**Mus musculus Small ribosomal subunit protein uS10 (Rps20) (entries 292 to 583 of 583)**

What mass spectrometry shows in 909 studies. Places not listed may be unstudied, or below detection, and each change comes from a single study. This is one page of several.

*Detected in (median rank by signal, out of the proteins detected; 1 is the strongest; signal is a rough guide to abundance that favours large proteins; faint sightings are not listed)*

* alveolar type 2 cells [rank 830 of 3700 (1 study)]
* medial prefrontal cortex [rank 670 of 2400 (1 study)]
* cortico-hippocampal neurons [rank 840 of 3800 (1 study)]
* back skin dermis [rank 600 of 1900 (1 study)]
* submandibular gland [rank 870 of 3900 (1 study)]
* spinal cord neural stem cells [rank 1000 of 5400 (1 study)]
* small mesenteric artery [rank 460 of 1100 (1 study)]
* periodontal ligament [rank 330 of 500 (1 study)]
* motor cortex [rank 670 of 2100 (1 study)]
* kidney cortex [rank 620 of 1700 (2 studies, 190 to 1000)]
* 4-cell embryo [rank 620 of 1700 (4 studies, 520 to 950)]
* glomeruli [rank 1500 of 9700 (1 study)]
* cardiac endothelial cells [rank 700 of 2100 (1 study)]
* naive CD4+ T cells [rank 900 of 3500 (4 studies, 300 to 1100)]
* prefrontal cortex [rank 1200 of 5600 (4 studies, 670 to 2500)]
* striatum [rank 1100 of 4700 (11 studies, middle half 660 to 1500)]
* diaphragm [rank 1200 of 6100 (1 study)]
* B16 cells [rank 1200 of 5600 (1 study)]
* hippocampus [rank 1000 of 4100 (45 studies, middle half 690 to 1300)]
* gastric epithelial cells [rank 1100 of 4400 (1 study)]
* dentate gyrus [rank 990 of 3800 (2 studies, 830 to 1200)]
* forebrain [rank 1100 of 4700 (2 studies, 560 to 1700)]
* LLC cells [rank 1200 of 5500 (1 study)]
* brain [rank 1100 of 4400 (45 studies, middle half 710 to 1600)]
* spleen T cells [rank 980 of 3300 (1 study)]
* blood plasma [rank 710 of 1700 (2 studies, 660 to 770)]
* gonadal white adipose tissue [rank 550 of 1000 (1 study)]
* rod photoreceptors [rank 560 of 1100 (1 study)]
* embryo head [rank 1500 of 7400 (1 study)]
* 2-cell embryo [rank 760 of 1800 (2 studies, 600 to 920)]
* hepatocellular carcinoma tumor [rank 590 of 1100 (1 study)]
* midbrain [rank 1300 of 5100 (1 study)]
* lymph node T cells [rank 1500 of 7000 (1 study)]
* cortex [rank 1100 of 3400 (4 studies, 380 to 3100)]
* muscle satellite cells [rank 960 of 2700 (1 study)]
* liver endothelial cells [rank 1200 of 4100 (1 study)]
* flexor digitorum brevis muscle [rank 780 of 1700 (1 study)]
* cortical neurons (Mus musculus with West Nile virus) [rank 1300 of 4800 (1 study)]
* corpus callosum [rank 1400 of 5100 (2 studies, 1200 to 1600)]
* lens fiber cells [rank 940 of 2300 (1 study)]
* muscle [rank 1200 of 3500 (2 studies, 1100 to 1300)]
* aortic root [rank 990 of 2400 (1 study)]
* cardiomyocytes [rank 860 of 1800 (3 studies, 480 to 2600)]
* gonadal adipose tissue [rank 1600 of 6400 (1 study)]
* colon epithelium (Mus musculus with Citrobacter rodentium) [rank 1700 of 6300 (1 study)]
* lacrimal gland [rank 800 of 1500 (1 study)]
* bronchoalveolar lavage fluid [rank 910 of 1900 (2 studies, 560 to 1300)]
* ventral tegmental area [rank 1200 of 3200 (1 study)]
* N9 microglia [rank 1700 of 6300 (1 study)]
* cortical thymic epithelial cells [rank 1200 of 2900 (1 study)]
* podocytes [rank 1700 of 5500 (2 studies, 520 to 2900)]
* cortical astrocytes [rank 1400 of 3900 (2 studies, 450 to 2400)]
* cerebrospinal fluid [rank 1200 of 2500 (2 studies, 1000 to 1400)]
* Th17 cells [rank 1600 of 4600 (2 studies, 180 to 3100)]
* NSC-34 cells [rank 2000 of 6300 (1 study)]
* type II pneumocytes [rank 1000 of 1600 (1 study)]
* synovial fluid [rank 1200 of 2000 (1 study)]
* thalamus [rank 2600 of 8800 (1 study)]
* rectus femoris muscle [rank 1500 of 2700 (1 study)]
* nucleus accumbens [rank 1700 of 3600 (2 studies, 620 to 2800)]
* activated CD4+ T cells [rank 2200 of 4600 (2 studies, 1800 to 2600)]
* MH22a cells [rank 3200 of 6300 (1 study)]
* ML-1 cells [rank 3600 of 7000 (1 study)]
* lung fibroblasts [rank 3700 of 7100 (1 study)]

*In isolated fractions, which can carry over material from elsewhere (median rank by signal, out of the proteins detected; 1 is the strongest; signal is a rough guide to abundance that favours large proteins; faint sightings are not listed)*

* liver, nuclear extract [rank 31 of 6500 (1 study)]
* GT1-7 cells, mitochondria [rank 24 of 3400 (1 study)]
* GT1-7 cells, light organelle pellet [rank 27 of 3500 (1 study)]
* C2C12 cells, cytoplasm [rank 65 of 6900 (1 study)]
* kidney, nuclear extract [rank 78 of 7200 (1 study)]
* J774 macrophages, light membranes [rank 55 of 3100 (1 study)]
* neocortex, polysomes [rank 44 of 2000 (1 study)]
* bone marrow, cytoplasm [rank 110 of 7300 (1 study)]
* lung, nuclear extract [rank 110 of 7400 (1 study)]
* Neuro-2a cells, soluble fraction [rank 50 of 1300 (1 study)]
* neocortex, 80S ribosomes [rank 67 of 2200 (1 study)]
* Engelbreth-Holm-Swarm sarcoma, extracellular matrix [rank 59 of 1600 (1 study)]
* frontal cortex, synaptosomes [rank 80 of 3000 (1 study)]
* cortical neuron soma, soma [rank 110 of 5800 (1 study)]
* induced regulatory T cells, cell surface [rank 73 of 2400 (1 study)]
* C2C12 cells, nucleus [rank 120 of 5800 (1 study)]
* small intestinal epithelial cells, cytosol [rank 110 of 4900 (1 study)]
* mesothelial cells, cytosol [rank 100 of 4200 (1 study)]
* adipocytes, extracellular vesicles [rank 70 of 1800 (1 study)]
* liver, membranes [rank 110 of 3500 (1 study)]
* cancer-associated fibroblasts, culture medium [rank 110 of 3400 (1 study)]
* hepatic stellate cells, cytosol [rank 110 of 3100 (1 study)]
* dental epithelium, nucleus [rank 91 of 2000 (1 study)]
* small intestinal epithelial cells, membranes [rank 180 of 6400 (1 study)]
* mesothelial cells, membranes [rank 180 of 6000 (1 study)]
* cerebral cortex, cytosol [rank 220 of 8200 (1 study)]
* embryonic stem cells, ribosome-associated proteins [rank 65 of 730 (1 study)]
* stem cells, chromatin [rank 160 of 4300 (1 study)]
* embryonic tissues, ribosomes [rank 63 of 570 (1 study)]
* forebrain, ribosome-enriched fraction [rank 54 of 400 (1 study)]
* brain microvessels, microvascular fragments [rank 260 of 9100 (1 study)]
* MC3T3-E1 cells, matrix vesicles [rank 120 of 1600 (1 study)]
* embryonic stem cells, acid-extracted histones [rank 99 of 1200 (1 study)]
* inferior colliculus, synaptosome-enriched P2 fraction [rank 200 of 4700 (1 study)]
* iKras PDAC cells, RNA-bound proteins (OOPS interface) [rank 140 of 2200 (1 study)]
* embryonic stem cells, cytosol [rank 180 of 3300 (1 study)]
* heart, decellularized extracellular matrix [rank 170 of 2600 (1 study)]
* Neuro-2a cells, insoluble fraction [rank 96 of 800 (1 study)]
* hippocampus, cytosol [rank 340 of 7800 (1 study)]
* MIN6 cells, culture medium [rank 130 of 1100 (1 study)]
* embryonic stem cells, ribosome pellet [rank 110 of 730 (1 study)]
* Matrigel, extracellular matrix [rank 85 of 460 (1 study)]
* bone marrow-derived dendritic cells, phagosomes [rank 190 of 2300 (1 study)]
* B16-F10 cells, protein aggregates [rank 150 of 1400 (1 study)]
* brain, pericentric heterochromatin [rank 240 of 2800 (1 study)]
* tail tendon, soluble fraction [rank 230 of 2600 (1 study)]
* hepatic stellate cells, membranes [rank 280 of 3900 (1 study)]
* testis, 80S ribosomes [rank 180 of 1400 (1 study)]
* iKras PDAC cells, OOPS organic phase [rank 240 of 2600 (1 study)]
* pluripotent stem cells, chromatin [rank 360 of 5600 (1 study)]
* embryonic stem cells, nucleus [rank 320 of 4200 (3 studies, 53 to 560)]
* brain, extracellular vesicles [rank 240 of 2300 (2 studies, 240 to 250)]
* bone marrow, membranes [rank 490 of 8500 (1 study)]
* 9091 pancreatic cancer cells, culture medium [rank 280 of 2700 (1 study)]
* RAW264.7 cells, phagosomes [rank 290 of 2800 (1 study)]
* tail tendon, high salt/SDS extract [rank 180 of 1100 (1 study)]
* brown adipocytes, mitochondria [rank 320 of 3200 (1 study)]
* bone marrow neutrophils, neutrophil extracellular traps [rank 400 of 4600 (1 study)]
* RAW264.7 cells, culture medium [rank 160 of 680 (1 study)]
* pachytene/diplotene/diakinesis spermatocytes, chromatin [rank 280 of 2000 (1 study)]
* pancreatic cancer cell lines, culture medium [rank 160 of 650 (1 study)]
* macrophages, ribosomes [rank 240 of 1400 (1 study)]
* splenic dendritic cells, intracellular compartment [rank 250 of 1500 (1 study)]
* brain endothelial cells, extracellular vesicles [rank 460 of 4900 (1 study)]
* cerebral cortex, synaptosomes [rank 620 of 8100 (1 study)]
* brain endothelial cells, culture medium [rank 310 of 2000 (1 study)]
* bone marrow neutrophils, neutrophil extracellular traps (Mus musculus with SFTS virus) [rank 450 of 4200 (1 study)]
* bone marrow c-Kit+ cells, culture medium [rank 230 of 1000 (1 study)]
* embryonic stem cells, mitotic chromosomes [rank 410 of 3100 (1 study)]
* 8661 pancreatic cancer cells, culture medium [rank 380 of 2600 (1 study)]
* cortical cultures, culture medium [rank 370 of 2500 (1 study)]
* retina, membranes [rank 490 of 4200 (1 study)]
* embryonic fibroblasts, culture medium [rank 360 of 2300 (2 studies, 290 to 430)]
* pancreas, extracellular matrix-enriched fraction [rank 280 of 1200 (1 study)]
* gonadal white adipocytes, culture medium [rank 680 of 6900 (1 study)]
* liver, pericentric heterochromatin [rank 380 of 2100 (1 study)]
* retina photoreceptor segments, photoreceptor segments [rank 460 of 3000 (1 study)]
* embryonic fibroblasts, membranes [rank 510 of 3700 (1 study)]
* MIN6 cells, extracellular vesicles [rank 270 of 1100 (1 study)]
* brain, nucleus [rank 480 of 3100 (1 study)]
* B16-F10 cells, extracellular vesicles [rank 320 of 1300 (1 study)]
* liver, nucleus [rank 460 of 2800 (1 study)]
* hepatocytes, culture medium [rank 330 of 1400 (1 study)]
* RAW264.7 cells, extracellular vesicles [rank 280 of 930 (1 study)]
* embryonic stem cells, nuclear extract [rank 520 of 3200 (2 studies, 330 to 710)]
* cortical cultures, culture medium (Mus musculus with Human alphaherpesvirus 1) [rank 470 of 2600 (1 study)]
* intestinal organoids, mitochondria [rank 480 of 2700 (1 study)]
* leptotene/zygotene spermatocytes, chromatin [rank 380 of 1700 (1 study)]
* hippocampus, soluble fraction [rank 360 of 1500 (1 study)]
* 4T1 cells, extracellular vesicles [rank 310 of 1100 (1 study)]
* cytotoxic T cells, extracellular vesicles [rank 380 of 1500 (1 study)]
* liver, extracellular vesicles [rank 360 of 1400 (1 study)]
* embryonic fibroblasts, cytoplasm [rank 450 of 2000 (1 study)]
* splenic dendritic cells, plasma membrane [rank 390 of 1400 (1 study)]
* liver, cytoplasm [rank 870 of 6600 (1 study)]
* bone marrow-derived macrophages, phagosomes [rank 500 of 2100 (1 study)]
* T-cell blasts, T-cell immunological synaptosomes [rank 630 of 3300 (1 study)]
* T-cell blasts, exosomes [rank 640 of 3100 (1 study)]
* embryonic fibroblasts, chromatin gradient fraction 4 [rank 510 of 1900 (1 study)]
* brain and spinal cord, myelin [rank 780 of 4400 (1 study)]
* heart left ventricle, soluble fraction [rank 740 of 3800 (1 study)]
* heart, mitochondria [rank 540 of 2000 (3 studies, 460 to 740)]
* liver, extracellular matrix [rank 660 of 2800 (1 study)]
* pancreas, soluble fraction [rank 790 of 4000 (1 study)]
* primary hepatocytes, culture medium [rank 670 of 2900 (1 study)]
* retina outer nuclear layer, outer nuclear layer [rank 710 of 3200 (1 study)]
* hippocampus, synaptosomes [rank 800 of 4000 (4 studies, 620 to 1200)]
* cortical neurons, membranes [rank 560 of 1900 (1 study)]
* epiblast stem cells, chromatin [rank 820 of 4000 (1 study)]
* MH-S cells, extracellular vesicles [rank 860 of 4300 (1 study)]
* primary hepatocytes, insoluble fraction [rank 620 of 2200 (1 study)]
* embryonic stem cells, chromatin [rank 800 of 3500 (4 studies, 400 to 980)]
* liver, post-nuclear supernatant [rank 850 of 3800 (1 study)]
* astrocytes, culture medium [rank 850 of 3400 (1 study)]
* heart, membranes [rank 900 of 3800 (2 studies, 430 to 1400)]
* E0771 LM2 cells, plasma membrane [rank 940 of 3300 (1 study)]
* brown adipose tissue, mitochondria [rank 1100 of 4300 (1 study)]
* spinal cord, insoluble fraction [rank 1000 of 3800 (1 study)]
* cortical neuron neurites, neurites [rank 1200 of 4500 (1 study)]

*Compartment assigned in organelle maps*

* ribosome [kidney, liver, tibialis anterior muscle]

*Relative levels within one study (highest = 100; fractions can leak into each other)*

* blastocyst 100, morula 45, germinal vesicle oocytes 21, metaphase II oocytes 20, down to 2-cell embryo 9
* liver 100, kidney 56, lung 51, telencephalon 38, down to cerebellum 22
* liver 100, kidney 57, brain 36
* spleen 100, thymus 83, lung 46, kidney 5
* blastocyst 100, morula 69, 8-cell embryo 40, late 1-cell embryo 32, down to 4-cell embryo 24
* skeletal muscle 100, muscle-tendon junction 82, tendon 43
* liver 100, kidney 51, brain 31
* bone marrow 100, spleen 84, large intestine 64, liver 59, down to skeletal muscle 21
* paw skin 100, dorsal root ganglion 73, dorsal spinal cord 28, sciatic nerve 15
* fractions of neural stem cells: cytosol 100, whole 57, nucleus 25
* retina 100, cone photoreceptors 72, rod photoreceptors 43
* fractions of 4T1 cells: 2800 g pellet 100, large extracellular vesicles 54, small extracellular vesicles 36, blebbisomes 12, down to motile vesicles 1

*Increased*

* 8-cell embryo vs 4-cell embryo [mouse oocytes and preimplantation embryos]: 1.6× (n=3)
* high-fat diet vs regular chow diet, 3 months [aorta of Ldlr-deficient mice]: 1.6× (n=4)
* high-fat diet vs regular chow diet, 6 months [aorta of Ldlr-deficient mice]: 1.7× (n=4)
* LPS + IL-4 stimulation vs naive [primary B cells from mouse lymph nodes, activated in culture]: 2.9× (n=3)
* activated vs naive [primary B cells from mouse lymph nodes]: 4.9× (n=3)
* LPS and IL-4 (24 h) vs naive [CD19+ B cells sorted from lymph nodes of adult C57BL/6 mice]: 2.7× (n=3)
* anti-CD40 + IL-4 (40 h) vs naive [B cells purified from lymph nodes of adult C57BL/6 mice]: 2.2× (n=3)
* anti-IgM (40 h) vs naive [B cells purified from lymph nodes of adult C57BL/6 mice]: 2.2× (n=3)
* anti-IgM + anti-CD40 (40 h) vs naive [B cells purified from lymph nodes of adult C57BL/6 mice]: 2.4× (n=3)
* anti-IgM + anti-CD40 + IL-4 (40 h) vs naive [B cells purified from lymph nodes of adult C57BL/6 mice]: 2.6× (n=3)
* anti-IgM + IL-4 (40 h) vs naive [B cells purified from lymph nodes of adult C57BL/6 mice]: 2.4× (n=3)
* blastocyst vs full-grown oocyte [blastocysts from C57BL/6J female x PWK/PhJ male mice, cultured in vitro from 8-cell embryos vs full-grown oocytes of C57BL/6J female mice]: 5.7× (n=2)
* PGN4.9 nanoadjuvant vs no nanoadjuvant, in IL-4-polarised macrophages [bone marrow-derived macrophages from C57BL/6 mice differentiated in culture with M-CSF]: 3.1× (n=3)
* NAE1 knockout vs wild type [activated CD8+ T cells from mice]: 1.6× (n=4)
* CD3/CD28 stimulation for 48 h vs not stimulated, Foxk1 knockout [CD8+ T cells from wild-type mice]: 1.8× (n=4)
* insulin glargine vs vehicle, in Atm knockout [cerebellum of adult mice]: 1.9× (n=3)
* neonatal vs normal-hearing adult [cochleae of male BALB/c mice vs cochleae of adult male BALB/c mice]: 2× (n=3)
* C. rodentium-attached vs non-attached cells, wild-type infection at 6 dpi [EpCAM+ colonic epithelial cells sorted from distal colon of C57BL/6 mice]: 1.4× (n=3)
* lysolecithin lesion at 7 dpi vs no injection [corpus callosum of mice]: 1.6× (n=4)
* RAPIDASH eluate vs sucrose cushion pellet [ribosome-associated proteins enriched by RAPIDASH from mouse E14 embryonic stem cells vs ribosome-containing sucrose cushion pellet from mouse E14 embryonic stem cells]: 1.6× (n=3)
* 4 weeks high-fat diet then 4 weeks chow vs 8 weeks regular chow [epididymal visceral white adipose tissue of mice]: 1.7× (n=5)
* medium from Atg7 knockout adipocytes vs medium from wild type adipocytes, both on high-fat diet [medium conditioned for 24 h by gonadal white adipose tissue adipocytes from high-fat-diet-fed mice]: 1.8× (n=4)
* LPS (6 h) vs untreated [immortalized mouse macrophages (wild type)]: 1.5× (n=3)
* HCC recurrence vs no recurrence [distant normal liver tissue of mice with hepatocellular carcinoma]: 1.7× (n=7)
* IgE and IL-33 vs untreated [cultured primary mouse mast cells]: 1.8× (n=4)
* IL-4 and IL-33 vs untreated [cultured primary mouse mast cells]: 2.1× (n=4)
* IgE, IL-4 and IL-33 vs untreated [cultured primary mouse mast cells]: 2× (n=4)
* APP NL-G-F knock-in vs wild type, 12 months old [CD11b-positive microglia isolated from cerebrum of mice]: 1.5× (n=3)
* morula vs 8-cell embryo [mouse oocytes and pre-implantation embryos, zona pellucida removed]: 2.8× (n=2)
* morula vs 8-cell embryo [mouse oocytes and preimplantation embryos]: 1.7× (n=3)
* 24 h activation with anti-CD3/CD28 vs resting, young mice [naive CD4+ T cells purified from spleens of mice]: 2.1× (n=3)
* corneal abrasion (18 h) vs basal, in Pax6+/+ mice [tears of adult female mice]: 1.6× (n=5)

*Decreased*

* trametinib plus nintedanib (3 days) vs untreated [secreted proteins in concentrated culture supernatant of mouse 9091 pancreatic cancer cells]: 1.9× (n=3)
* trametinib plus nintedanib (7 days) vs untreated [secreted proteins in concentrated culture supernatant of mouse 9091 pancreatic cancer cells]: 1.7× (n=3)
* Myc knockout vs control [splenic follicular B cells from mice, sorted and activated in culture with anti-IgM and IL-4 for 24 h]: 3.2× (n=3)
* MYCi361 vs untreated, both activated [primary B cells from mouse lymph nodes]: 1.5× (n=3)
* quizartinib (24 h) vs untreated [mouse Ba/F3 cells expressing FLT3-ITD with the insertion in the juxtamembrane domain]: 1.5× (n=4)
* 4 weeks vs 1 week of age [brain of C57BL/6J mice]: 1.9× (n=9)
* ZNG1 mutant vs wild type, both with Beng50 [cultured mouse cells with mutant ZNG1 vs cultured mouse cells with wild-type ZNG1]: 1.8× (n=4)
* CYLD-deficient vs wild-type, day 3 of reprogramming [mouse embryonic fibroblasts and early iPSC colonies during reprogramming with Yamanaka factors]: 1.6× (n=3)
* day 4 neutrophils vs day 0 progenitors, control cells [neutrophils differentiated from mouse Hoxb8 cells for 4 days vs mouse Hoxb8 cell-derived progenitors, before differentiation]: 3.6× (n=3)
* postnatal day 30 vs postnatal day 1, wild type [whole lenses of postnatal day 30 C57BL/6J mice vs whole lenses of postnatal day 1 C57BL/6J mice]: 1.6× (n=3)
* day 21 vs day 7 of osteogenic differentiation [matrix vesicles isolated from extracellular matrix of MC3T3-E1 mouse osteoblast cultures]: 1.6× (n=3)
* Mycobacterium abscessus infection vs uninfected [microvesicles isolated from culture medium of mouse RAW 264.7 macrophages]: 1.6× (n=3)
* p300/CBP double knockout (day 5) vs wild type [tibialis anterior skeletal muscle of adult mice]: 1.4× (n=3)
* old vs young [back skin of mice]: 1.3× (n=4)
* 4 weeks vs 1 week of age [spleen of C57BL/6J mice]: 1.5× (n=10)

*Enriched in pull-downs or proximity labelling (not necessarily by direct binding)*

* FLNc d18-21 pull-down vs FLNc d1-3 pull-down [pull-downs with recombinant human FLNc domains from lysates of differentiated mouse C2 myotubes]: 14× (n=5)
* AMPK-alpha pull-down vs normal IgG pull-down, after sham injury [immunoprecipitates from lysed sciatic dorsal root ganglia of adult mice]: 2.1× (n=2)
* AMPK-alpha pull-down vs normal IgG pull-down, after sciatic nerve axotomy [immunoprecipitates from lysed sciatic dorsal root ganglia of adult mice]: 2.7× (n=2)
* Advillin-Cre TurboID vs Cre-negative control, both given biotin water [streptavidin pull-downs from L3-L5 dorsal root ganglia of adult mice fed biotin water]: 8.5× (n=8)
* BirA*-Roquin-1 pull-down vs BirA* alone [streptavidin pull-downs of BirA*-fusion proximity labeling in mouse embryonic fibroblasts (MEFs)]: 5.3× (n=4)
* Smarca5-FLAG pull-down vs untagged wild-type control pull-down [anti-FLAG pull-downs from nuclear lysates of mouse embryonic stem cells]: 3.5× (n=3)
* KLF5 antibody pull-down vs IgG control [anti-KLF5 and control IgG immunoprecipitations from mouse E14 embryonic stem cells]: 9.4× (n=3)
* HA ribosome pull-down vs control without HA, sham surgery [TRAP eluates from hearts of RiboTag mice]: 34× (n=4)
* HA ribosome pull-down vs control without HA, after transverse aortic constriction [TRAP eluates from hearts of RiboTag mice]: 52× (n=4)
* anti-α1 IP vs anti-Gria2/3 control IP [immunoprecipitates from mouse hippocampus extract]: 2.7× (n=4)
* GST-Zfp697 pull-down vs GST alone [GST pull-downs from nuclear extracts of livers of adult male C57BL/6N mice]: 2.6× (n=3)
* 5' cap1 ssRNA vs 5' hydroxyl ssRNA [nucleic acid affinity pull-downs from lysates of mouse RAW 264.7 macrophages]: 2× (n=4)
* 5' cap0 dsRNA vs 5' hydroxyl dsRNA [nucleic acid affinity pull-downs from lysates of mouse RAW 264.7 macrophages]: 3× (n=4)
* KLF5 antibody pull-down vs IgG control [anti-KLF5 and control IgG immunoprecipitations from mouse trophoblast stem cells]: 11× (n=3)

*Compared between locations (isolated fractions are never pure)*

* MoVes vs small EVs [extracellular vesicles from mouse 4T1 breast cancer cells]: 30× lower (n=3)
* MoVes vs large EVs [extracellular vesicles from mouse 4T1 breast cancer cells]: 57× lower (n=3)
* brain capillary fraction vs whole brain lysate [Mus musculus]: 1.6× higher (n=4)
* isolated brain endothelial cells vs full brain tissue [Mus musculus]: 1.7× higher (n=4)
* GFP-positive interneurons vs GFP-negative cells, both sham [Mus musculus]: 1.6× lower (n=6)
* dorsal spinal cord vs dorsal root ganglia [Mus musculus]: 2.5× lower (n=6)
* kidney vs brain [Mus musculus]: 1.6× higher (n=2)
* kidney vs liver, ZT4 [Mus musculus nuclear extract]: 2.2× lower (n=3)
* kidney vs liver, ZT7 [Mus musculus nuclear extract]: 2× lower (n=3)
* kidney vs liver, ZT10 [Mus musculus nuclear extract]: 2.5× lower (n=3)
* liver vs kidney [Mus musculus]: 1.8× higher (n=4)
* liver vs brain [Mus musculus]: 2.8× higher (n=2)
* liver vs brain [Mus musculus]: 3.2× higher (n=2)
* lung vs kidney [Mus musculus]: 7.6× higher (n=3)
* lung vs liver, ZT7 [Mus musculus nuclear extract]: 3.8× lower (n=3)
* lung vs liver, ZT10 [Mus musculus nuclear extract]: 3× lower (n=3)
* nucleus vs whole cell input [mouse neural stem cells]: 2.3× lower (n=4)
* nucleus vs cytosol [mouse neural stem cells]: 4.1× lower (n=4)
* outer nuclear layer vs photoreceptor segments, in control mice [Mus musculus]: 2× lower (n=6)
* epithelial cell-enriched fraction vs whole jejunum tissue [Mus musculus]: 1.8× lower (n=9)
* TIS vs parental cell lysate [Mus musculus T-cell blasts]: 2.5× lower (n=3)
* exosomes vs parental cell lysate [Mus musculus T-cell blasts]: 1.8× lower (n=3)
* tendon vs central muscle [soleus muscle of mice, dissected into parts]: 2.2× lower (n=4)
* tendon vs muscle-tendon junction [soleus muscle of mice, dissected into parts]: 2× lower (n=4)

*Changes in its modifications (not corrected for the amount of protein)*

* S93 phosphorylation (P60867): 32 °C vs 37 °C, both in 350 mOsm/l medium [quiescent primary lung fibroblasts from mice, grown to confluence in culture]: 1.7× lower (n=2)
* T9 phosphorylation (P60867): BCNU and auranofin (2 h) vs untreated, both stimulated with insulin [3T3-L1 adipocytes differentiated in culture from fibroblasts]: 2.6× higher (n=4)
* T9 phosphorylation (P60867): EPO vs untreated, wild-type JAK2 [mouse Ba/F3 pro-B cells expressing JAK2]: 1.8× higher (n=4)
* T9 phosphorylation (P60867): ruxolitinib and EPO vs EPO alone, wild-type JAK2 [mouse Ba/F3 pro-B cells expressing JAK2]: 4.3× lower (n=4)
* T9 phosphorylation (P60867): MEK inhibitor vs DMSO [mouse Ba/F3 pro-B cells expressing JAK2 V617F]: quantified only in MEK inhibitor (n=4)
* T9 phosphorylation (P60867): Ybx1 shRNA knockdown vs non-targeting shRNA [mouse Ba/F3 pro-B cells expressing JAK2 V617F]: 1.9× lower (n=4)
* T9 phosphorylation (P60867): HBSS starvation (1 h) vs fed DMEM, in ULK1-re-expressing cells [ULK1/ULK2 double knockout mouse embryonic fibroblasts]: 1.9× lower (n=5)
* T9 phosphorylation (P60867): day 3 vs day 1 after plating, Erk1 R84H [mouse NIH3T3 cell clones stably expressing human Erk1]: 5.1× lower (n=3)
* T9 phosphorylation (P60867): Fgfr2 lacking exon 18 overexpression vs GFP [mouse NMuMG mammary epithelial cells stably expressing the indicated construct]: 1.7× higher (n=4)
* T9 phosphorylation (P60867): Fgfr2 lacking exon 18 vs full-length Fgfr2 [mouse NMuMG mammary epithelial cells stably expressing the indicated construct]: 1.9× higher (n=4)